== Mus musculus Opalin Opalin ==

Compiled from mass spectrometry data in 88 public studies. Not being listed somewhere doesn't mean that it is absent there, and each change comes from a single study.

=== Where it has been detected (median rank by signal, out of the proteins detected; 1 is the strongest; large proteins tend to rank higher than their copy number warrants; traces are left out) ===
* spinal cord — #950 of 3500 (3 studies, 950 to 2400)
* cerebral cortex — #1700 of 6500 (6 studies, 1200 to 4600)
* striatum — #1400 of 4700 (7 studies, 830 to 6100)
* hypothalamus — #1500 of 5100 (8 studies, middle half 1000 to 1800)
* corpus callosum — #1800 of 5100 (2 studies, 180 to 3400)
* dentate gyrus — #1900 of 4700 (1 study)
* hippocampus — #1900 of 4900 (22 studies, middle half 1600 to 2300)
* hippocampal CA pyramidal cell layer — #1800 of 3800 (1 study)
* cerebellum — #2200 of 5500 (5 studies, 1200 to 2900)
* ventral tegmental area — #1800 of 3200 (1 study)
* brain — #2600 of 5800 (21 studies, middle half 1200 to 2900)
* olfactory bulb — #2100 of 3600 (1 study)
* forebrain — #3300 of 7600 (1 study)
* cortex — #3000 of 5400 (2 studies, 2100 to 3900)
* nucleus accumbens — #3000 of 5400 (1 study)
* thalamus — #4000 of 8800 (1 study)
* brain endothelial cells — #3700 of 5800 (2 studies, 2700 to 4600)
* prefrontal cortex — #4100 of 6400 (1 study)

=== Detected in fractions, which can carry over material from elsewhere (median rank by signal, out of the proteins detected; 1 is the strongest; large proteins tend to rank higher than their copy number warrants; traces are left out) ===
* brain and spinal cord, myelin — #230 of 4400 (1 study)
* brain, myelin — #150 of 640 (3 studies, 88 to 250)
* hippocampus, synaptosomes — #1600 of 6600 (2 studies, 1400 to 1700)
* cerebral cortex, synaptosomes — #2300 of 8100 (1 study)

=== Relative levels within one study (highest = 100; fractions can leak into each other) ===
* cerebellum 100, hippocampus 58, cerebral cortex 18
* brain 100, liver 17, kidney 17
* dorsal spinal cord 100

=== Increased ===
* myelin purified from brains of mice | Fa2h knockout vs wild type, at 13 months of age | 1.5× (n=3)
* brain of C57BL/6J mice | 4 weeks vs 1 week of age | quantified only in 4 weeks (n=9)

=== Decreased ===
* corpus callosum of mice | lysolecithin lesion at 7 dpi vs no injection | 1.6× (n=4)
* hippocampus of 10-week-old male mice | CMTR1 conditional knockout (Emx1-Cre) vs wild type | 1.6× (n=4)

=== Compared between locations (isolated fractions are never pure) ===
* Mus musculus | isolated brain endothelial cells vs full brain tissue | 22× lower (n=4)
* Mus musculus synaptic membranes | cerebellum vs hippocampus, males | 12× higher (n=4)
* Mus musculus | dorsal spinal cord vs dorsal root ganglia | quantified only in Spinal cord (n=6)
* Mus musculus | kidney vs brain | 5.9× lower (n=2)
* Mus musculus | liver vs brain | 5.8× lower (n=2)